## VIT_13s0067g03470 – glutathione transferase in Vitis vinifera

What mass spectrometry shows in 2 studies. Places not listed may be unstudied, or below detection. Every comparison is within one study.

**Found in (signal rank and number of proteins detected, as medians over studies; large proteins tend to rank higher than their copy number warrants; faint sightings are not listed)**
- leaf  rank 560 of 2900 (1 study)
- leaf (Vitis vinifera with Grapevine red blotch virus)  rank 580 of 3000 (1 study)
- leaf petiole  rank 1200 of 3900 (1 study)
- leaf petiole (Vitis vinifera with Grapevine red blotch virus)  rank 1300 of 4000 (1 study)
- young leaf  rank 1500 of 2400 (1 study)

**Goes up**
- berry mesocarp of Niagara Rosada grapevine; post-veraison vs pre-veraison: 2.3× (n=3)
- berry mesocarp of Niagara Rosada grapevine; post-veraison vs veraison: 1.8× (n=3)